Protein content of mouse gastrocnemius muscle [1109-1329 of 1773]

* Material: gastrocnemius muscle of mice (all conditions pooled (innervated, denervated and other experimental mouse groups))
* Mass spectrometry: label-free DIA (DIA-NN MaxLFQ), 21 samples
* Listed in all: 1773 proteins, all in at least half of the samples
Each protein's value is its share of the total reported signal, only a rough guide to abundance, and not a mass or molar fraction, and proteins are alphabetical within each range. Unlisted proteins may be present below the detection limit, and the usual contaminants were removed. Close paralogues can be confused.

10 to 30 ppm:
Aamdc; Abcb7; Acad10; Acly; Acot9; Acsl6; Acy1; Afg3l2; Aimp2; Ak4.
Akr1e2; Aldh5a1; Alpk3; Alyref; Anxa1; Anxa3; Ap2b1; Ap2m1; Apip; Arcn1.
Arl3; Atp1a1; Atp1b2; Atp5if1; Atp6v1d; Bcam; Bcap31; Bdh1; Blvrb; Bpnt2.
Btf3; Cacng1; Cacybp; Chmp4b; Chp1; Clu; Clybl; Cnpy2; Col4a2; Copb2.
Cops5; Cops6; Cops7a; Coro6; Cp; Cpne1; Cpox; Cpped1; Cradd; Csrp3.
Cttn; Cul1; Cul2; Cyrib; Dbt; Ddx19a; Ddx5; Ddx6; Dnaja4; Dpp9.
Ech1; Ecpas; Eif3b; Eif3f; Eif3h; Eif4h; Epb41l2; Ephx1; Ephx2; F12.
Faf1; Farsb; Fasn; Fermt2; Fis1; Flnb; Fn1; Fubp1; Fundc2; G3bp2.
Ganab; Gcn1; Get3; Gpc1; Gstk1; H6pd; Hint2; Hmgb2; Hmox2; Hnrnpa1.
Hnrnpdl; Hnrnpf; Hras; Hrg; Hsdl2; Hspa12b; Iars1; Ighm; Ilk; Inmt.
Itga7; Itih4; Kif13a; Klc2; Lama4; Lgals3; Lgalsl; Lman1; Lrrc47; Map1lc3b.
Map2k2; Map4; Mapk14; Mcts1; Mdp1; Metap1; Mlec; Mmab; Mri1; Mrpl12.
Mup2; Myo1c; Myorg; Napa; Ndrg1; Ndufa11; Nedd4; Nek7; Niban1; Nono.
Nt5c; Nutf2; P01647 (Ig kappa chain V-V region HP 124E1); Pabpc1; Pacsin2; Palld; Pcyt1a; Pcyt2; Pdcd6; Pdhx.
Pdk4; Pea15; Pex19; Pfdn2; Pfkfb1; Phykpl; Plaa; Plin1; Pnp; Podxl.
Postn; Ppif; Prkag1; Prmt1; Prorsd1; Psmb6; Psmd4; Ptges2; Ptges3; Ptges3l.
Rab7a; Rabggtb; Rap1a; Rbm14; Rcn2; Rpl23; Rpl28; Rpl30; Rpl32; Rpl35a.
Rpl36a; Rps27l; Rras; S100a4; Sbds; Scrn2; Sdr39u1; Sec22b; Sec31a; Serpina6.
Serpind1; Serpinf2; Set; Slc2a4; Slirp; Snx12; Sod3; Spag9; Spryd4; Sqstm1.
Srsf1; Srsf2; Ssr4; Stim1; Strap; Strn3; Stt3a; Stt3b; Sun2; Surf4.
Tars1; Tln2; Tmem11; Tmem43; Tmpo; Tom1l2; Tomm70; Tpsb2; Trim28; Tsn.
Tubb2a; Txnrd2; Ube2g1; Ube2z; Usp4; Usp9x; Vat1; Vtn; Vwa5a; Xpo1.
Zmpste24.